# Lipidome of acetylated LDL-loaded mouse bone marrow-derived macrophages after TLR2 stimulation

Bone marrow-derived macrophages from male C57BL/6J mice were loaded with acetylated LDL for 2 h, then exposed to a TLR2 ligand or mock-treated for 48 h. Acetylated LDL is taken up through scavenger receptors and models the lipid-laden macrophages of atherosclerotic plaques. TLR2 recognizes bacterial lipoproteins and drives an inflammatory response. Lipids were measured by direct-infusion shotgun lipidomics and expressed per cell.

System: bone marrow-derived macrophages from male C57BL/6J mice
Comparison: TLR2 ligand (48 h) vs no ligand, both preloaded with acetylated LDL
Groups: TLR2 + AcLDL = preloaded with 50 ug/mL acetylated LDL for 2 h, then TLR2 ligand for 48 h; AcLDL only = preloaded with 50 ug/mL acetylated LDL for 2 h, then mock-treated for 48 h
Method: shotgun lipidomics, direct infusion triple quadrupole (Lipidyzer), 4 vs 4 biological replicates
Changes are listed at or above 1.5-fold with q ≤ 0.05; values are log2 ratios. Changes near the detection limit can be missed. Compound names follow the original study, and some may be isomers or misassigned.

Of 678 compounds compared, 293 were higher and none lower in “TLR2 + AcLDL” than in “AcLDL only”.

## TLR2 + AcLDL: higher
compound,log2 fold change,consistent replicates
TG 14:0_32:2,+1.5,4/4
TG 18:2_31:1,+1.4,4/4
TG 16:1_32:2,+1.4,4/4
TG 18:1_30:1,+1.3,4/4
TG 18:1_28:0,+1.3,4/4
TG 14:0_35:2,+1.3,4/4
TG 20:2_32:1,+1.3,4/4
TG 18:2_33:2,+1.3,4/4
TG 14:0_34:3,+1.3,4/4
TG 20:2_32:2,+1.2,4/4
TG 14:0_32:1,+1.2,4/4
TG 18:1_31:1,+1.2,4/4
TG 18:2_32:2,+1.2,4/4
TG 16:1_32:1,+1.2,4/4
TG 18:2_28:0,+1.2,4/4
TG 18:1_32:2,+1.2,4/4
TG 20:1_32:2,+1.2,4/4
TG 20:2_34:3,+1.2,4/4
TG 16:1_35:2,+1.2,4/4
TG 14:0_38:3,+1.2,4/4
TG 16:1_34:3,+1.1,4/4
TG 22:6_32:2,+1.1,4/4
TG 18:2_30:1,+1.1,4/4
TG 16:1_35:3,+1.1,4/4
TG 18:1_32:1,+1.1,4/4
TG 20:3_36:4,+1.1,4/4
TG 14:0_36:3,+1.1,4/4
TG 16:1_36:3,+1.1,4/4
TG 18:2_33:1,+1.1,4/4
TG 16:0_33:3,+1.1,4/4
TG 20:4_32:2,+1.1,4/4
TG 16:1_33:2,+1.1,4/4
TG 16:0_30:1,+1.1,4/4
TG 14:0_36:4,+1.1,4/4
TG 20:2_36:3,+1.1,4/4
TG 18:2_29:0,+1.1,4/4
TG 18:1_36:5,+1.1,4/4
TG 20:3_32:1,+1.1,4/4
TG 20:3_32:2,+1.1,4/4
TG 18:2_37:3,+1.1,4/4
TG 18:2_32:1,+1.1,4/4
TG 18:1_34:4,+1.1,4/4
TG 15:0_36:4,+1.0,4/4
TG 16:1_40:6,+1.0,4/4
TG 14:0_38:4,+1.0,4/4
TG 20:2_30:0,+1.0,4/4
TG 20:4_32:1,+1.0,4/4
TG 20:1_32:1,+1.0,4/4
TG 22:5_32:2,+1.0,4/4
TG 15:0_36:3,+1.0,4/4
TG 20:2_36:4,+1.0,4/4
TG 14:0_38:5,+1.0,4/4
TG 16:1_38:3,+1.0,4/4
TG 14:0_33:2,+1.0,4/4
TG 18:1_36:3,+1.0,4/4
TG 18:1_40:2,+1.0,4/4
TG 18:2_34:3,+1.0,4/4
TG 18:2_36:5,+1.0,4/4
TG 18:1_34:3,+1.0,4/4
TG 15:0_32:2,+1.0,4/4
TG 14:0_33:1,+1.0,4/4
TG 16:1_38:4,+1.0,4/4
TG 18:1_29:0,+1.0,4/4
PE P-18:1/20:2,+1.0,4/4
TG 22:6_32:1,+1.0,4/4
TG 16:1_36:4,+1.0,4/4
TG 14:1_34:2,+1.0,4/4
TG 18:1_33:1,+1.0,4/4
TG 18:2_35:2,+1.0,4/4
PE P-18:2/18:2,+1.0,4/4
PC 14:0/16:1,+1.0,4/4
TG 15:0_34:3,+1.0,4/4
TG 22:4_34:3,+1.0,4/4
TG 20:3_34:3,+1.0,4/4
TG 20:4_33:2,+1.0,4/4
TG 18:2_34:4,+1.0,4/4
TG 16:1_33:1,+1.0,4/4
TG 18:2_37:2,+1.0,4/4
PE 16:0/18:2,+1.0,4/4
TG 16:1_36:2,+0.9,4/4
TG 15:0_32:1,+0.9,4/4
TG 16:0_31:1,+0.9,4/4
TG 18:1_37:4,+0.9,4/4
TG 18:2_36:3,+0.9,4/4
TG 18:1_36:4,+0.9,4/4
TG 16:1_34:2,+0.9,4/4
TG 16:1_40:7,+0.9,4/4
TG 16:1_38:2,+0.9,4/4
PE 18:1/20:2,+0.9,4/4
TG 18:3_36:3,+0.9,4/4
TG 14:0_34:2,+0.9,4/4
TG 14:0_38:2,+0.9,4/4
TG 20:1_34:3,+0.9,4/4
TG 16:1_34:1,+0.9,4/4
PC 14:0/20:2,+0.9,4/4
TG 16:1_31:0,+0.9,4/4
TG 14:0_36:2,+0.9,4/4
TG 20:2_34:1,+0.9,4/4
PE 18:2/16:1,+0.9,4/4
TG 20:3_36:3,+0.9,4/4
TG 14:0_35:1,+0.9,4/4
TG 18:0_30:1,+0.9,4/4
TG 22:6_34:3,+0.9,4/4
TG 18:1_37:3,+0.9,4/4
TG 22:5_30:0,+0.9,4/4
TG 22:5_32:1,+0.9,4/4
TG 22:6_33:1,+0.9,4/4
TG 22:4_32:1,+0.9,4/4
TG 20:4_34:3,+0.9,4/4
TG 18:1_38:3,+0.9,4/4
TG 18:1_40:4,+0.9,4/4
TG 14:0_30:0,+0.9,4/4
TG 18:1_35:1,+0.9,4/4
TG 20:1_36:4,+0.9,4/4
TG 14:1_34:1,+0.9,4/4
PC 14:0/14:0,+0.9,4/4
TG 16:1_38:5,+0.9,4/4
TG 20:4_30:0,+0.9,4/4
TG 18:2_38:3,+0.9,4/4
TG 16:1_30:0,+0.9,4/4
TG 20:4_34:1,+0.9,4/4
TG 17:0_34:3,+0.9,3/3
TG 18:2_36:4,+0.9,4/4
TG 18:1_40:7,+0.9,4/4
TG 15:0_36:2,+0.9,4/4
TG 20:3_34:1,+0.9,4/4
PE O-18:0/18:2,+0.9,4/4
TG 20:2_36:2,+0.9,4/4
TG 20:2_34:2,+0.9,4/4
PC 17:0/18:1,+0.9,4/4
TG 16:0_37:3,+0.9,4/4
PE 18:1/18:2,+0.8,4/4
PE O-18:0/20:2,+0.8,4/4
TG 18:1_40:6,+0.8,4/4
TG 17:0_36:3,+0.8,4/4
TG 16:0_28:0,+0.8,4/4
TG 20:4_36:3,+0.8,4/4
TG 18:1_37:2,+0.8,4/4
TG 18:1_30:0,+0.8,4/4
TG 18:1_38:5,+0.8,4/4
TG 20:3_34:2,+0.8,4/4
PC 18:1/20:2,+0.8,4/4
TG 20:4_35:1,+0.8,4/4
TG 14:0_34:1,+0.8,4/4
PE O-16:0/18:2,+0.8,4/4
PE 18:2/20:2,+0.8,4/4
TG 22:5_36:3,+0.8,4/4
TG 18:2_38:4,+0.8,4/4
TG 20:1_36:3,+0.8,4/4
PE 16:0/20:2,+0.8,4/4
TG 18:1_39:1,+0.8,4/4
TG 18:2_40:8,+0.8,4/4
HexCer 18:1;O2/16:0,+0.8,4/4
TG 16:0_34:3,+0.8,4/4
TG 22:6_30:0,+0.8,4/4
TG 15:0_34:2,+0.8,4/4
TG 20:1_30:0,+0.8,4/4
TG 18:1_38:2,+0.8,4/4
TG 16:0_32:2,+0.8,4/4
TG 22:4_36:3,+0.8,4/4
TG 18:2_30:0,+0.8,4/4
TG 18:2_35:1,+0.8,4/4
TG 17:0_32:2,+0.8,4/4
TG 18:1_40:1,+0.8,4/4
TG 20:4_38:3,+0.8,4/4
TG 18:1_38:4,+0.8,4/4
TG 12:0_34:2,+0.8,4/4
TG 16:0_42:6,+0.8,4/4
PE P-16:0/18:3,+0.8,3/3
TG 15:0_40:7,+0.8,4/4
TG 20:4_33:1,+0.8,4/4
TG 18:1_36:6,+0.8,4/4
TG 18:1_40:8,+0.8,4/4
PE 17:0/18:2,+0.8,4/4
TG 16:0_35:2,+0.8,4/4
TG 18:2_38:2,+0.8,4/4
PE P-18:1/22:2,+0.8,4/4
TG 18:1_34:2,+0.8,4/4
TG 18:2_39:1,+0.8,4/4
PC 15:0/18:1,+0.8,4/4
TG 18:1_40:5,+0.8,4/4
TG 15:0_30:0,+0.8,4/4
PE P-18:0/18:2,+0.8,4/4
TG 18:1_38:6,+0.8,4/4
TG 20:3_30:0,+0.8,4/4
TG 16:0_36:5,+0.8,4/4
PC 15:0/16:1,+0.8,4/4
TG 18:2_40:6,+0.8,4/4
TG 18:2_38:5,+0.7,4/4
TG 20:4_34:2,+0.7,4/4
TG 22:6_36:4,+0.7,4/4
TG 17:0_32:1,+0.7,4/4
TG 22:6_36:3,+0.7,4/4
TG 15:0_34:1,+0.7,4/4
TG 18:1_36:2,+0.7,4/4
TG 18:1_34:1,+0.7,4/4
TG 18:2_31:0,+0.7,4/4
TG 16:0_33:2,+0.7,4/4
PC 14:0/18:2,+0.7,4/4
TG 14:1_36:2,+0.7,4/4
PE P-16:0/18:2,+0.7,4/4
TG 16:1_38:6,+0.7,4/4
PE 18:0/18:2,+0.7,4/4
TG 20:3_36:2,+0.7,4/4
TG 18:2_37:1,+0.7,4/4
PC 18:1/16:1,+0.7,4/4
TG 18:2_38:8,+0.7,4/4
CE 14:1,+0.7,4/4
PC 18:2/16:1,+0.7,4/4
TG 18:3_36:2,+0.7,4/4
TG 18:2_38:6,+0.7,4/4
TG 18:2_34:2,+0.7,4/4
TG 14:1_36:3,+0.7,4/4
TG 14:0_31:0,+0.7,4/4
TG 18:1_37:1,+0.7,4/4
TG 12:0_36:3,+0.7,4/4
TG 20:4_38:5,+0.7,4/4
TG 18:2_40:7,+0.7,4/4
HexCer with a 24:1 acyl chain,+0.7,4/4
TG 18:2_36:2,+0.7,4/4
TG 22:4_36:2,+0.7,4/4
TG 18:2_34:1,+0.7,4/4
PE O-16:0/20:2,+0.7,4/4
PC 15:0/18:2,+0.7,4/4
FA 15:0,+0.7,4/4
TG 18:0_34:4,+0.7,4/4
TG 16:0_40:2,+0.7,4/4
TG 16:0_42:7,+0.7,4/4
TG 14:0_38:6,+0.7,4/4
TG 20:2_36:1,+0.7,4/4
TG 16:0_40:3,+0.7,4/4
TG 22:4_34:1,+0.7,4/4
PE 18:2/20:3,+0.7,4/4
TG 20:1_34:1,+0.7,4/4
PE 18:2/14:1,+0.7,4/4
TG 20:4_36:4,+0.7,4/4
TG 18:1_34:6,+0.7,4/4
TG 18:1_31:0,+0.7,4/4
TG 16:1_36:1,+0.7,4/4
TG 16:1_35:1,+0.7,4/4
TG 22:5_34:2,+0.7,4/4
TG 16:0_36:3,+0.7,4/4
PC 18:1/22:5,+0.7,4/4
TG 18:3_34:1,+0.7,4/4
TG 20:1_34:2,+0.7,4/4
TG 18:2_36:6,+0.7,4/4
TG 18:2_40:5,+0.7,4/4
PC 14:0/18:1,+0.7,4/4
TG 20:1_36:2,+0.7,4/4
PC 18:2/20:2,+0.7,4/4
PE 18:2/18:2,+0.7,4/4
TG 20:3_38:5,+0.7,4/4
TG 16:0_37:4,+0.7,4/4
TG 16:1_33:0,+0.7,4/4
PC 18:0/16:1,+0.7,4/4
PE 16:0/16:1,+0.7,4/4
TG 14:0_36:1,+0.7,4/4
TG 18:0_32:2,+0.7,4/4
PE 16:0/20:4,+0.6,4/4
PE P-18:1/18:2,+0.6,4/4
TG 20:4_38:2,+0.6,4/4
PE 18:0/22:2,+0.6,3/3
TG 22:6_36:2,+0.6,4/4
TG 16:0_32:1,+0.6,4/4
LPE 20:3,+0.6,4/4
TG 18:3_34:2,+0.6,4/4
PE 18:0/18:3,+0.6,4/4
TG 22:4_34:2,+0.6,4/4
TG 18:1_33:0,+0.6,4/4
TG 20:5_34:2,+0.6,4/4
TG 16:0_36:4,+0.6,4/4
TG 17:0_36:4,+0.6,4/4
HexCer with a 26:1 acyl chain,+0.6,4/4
TG 22:5_36:2,+0.6,4/4
PE P-18:0/20:2,+0.6,4/4
TG 18:0_34:3,+0.6,4/4
TG 16:0_39:1,+0.6,4/4
TG 12:0_34:1,+0.6,4/4
TG 20:3_36:1,+0.6,4/4
TG 18:3_36:1,+0.6,4/4
PE 18:0/20:2,+0.6,4/4
PC 16:0/20:1,+0.6,4/4
TG 18:0_28:0,+0.6,4/4
TG 20:4_38:4,+0.6,4/4
TG 16:0_37:2,+0.6,4/4
TG 18:1_37:0,+0.6,4/4
PC 18:1/20:3,+0.6,4/4
TG 22:5_34:1,+0.6,4/4
CE 12:0,+0.6,4/4
TG 16:0_38:3,+0.6,4/4
DG 14:0_16:0,+0.6,4/4
TG 22:5_34:3,+0.6,4/4
TG 18:3_38:3,+0.6,4/4

The increases are almost entirely triacylglycerol species, and they are modest, mostly two- to three-fold. Because values are expressed per cell, any change in cell size after stimulation also shifts the amounts.